Glycine max GLYMA_08G061200 (NAD(P)H dehydrogenase (quinone)) [A0A0R4J3V9]

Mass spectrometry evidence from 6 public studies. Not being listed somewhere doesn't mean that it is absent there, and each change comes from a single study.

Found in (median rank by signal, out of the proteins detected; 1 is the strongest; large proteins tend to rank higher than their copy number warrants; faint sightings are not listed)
- leaf (Glycine max with Tetranychus urticae)	#280 of 840 (1 study)
- leaf	#740 of 1900 (3 studies, 270 to 740)
- alternative protein food	#1400 of 4300 (1 study)
- root	#2600 of 5500 (1 study)

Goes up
- first trifoliate leaves of soybean (Williams 82) seedlings grown hydroponically | low phosphate vs high phosphate | 1.5× (n=3)
- leaves of soybean plants (Glycine max) | Tetranychus urticae infestation (21 days) vs not infested | 1.9× (n=3)

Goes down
- roots including hypocotyl of 4-day-old soybean seedlings, cultivar Enrei | flooding (2 days) vs non-flooded, in wild type | 1.5× (n=3)
- roots including hypocotyl of 4-day-old soybean seedlings, flooding-tolerant mutant line | flooding (2 days) vs non-flooded, in mutant line | 1.8× (n=3)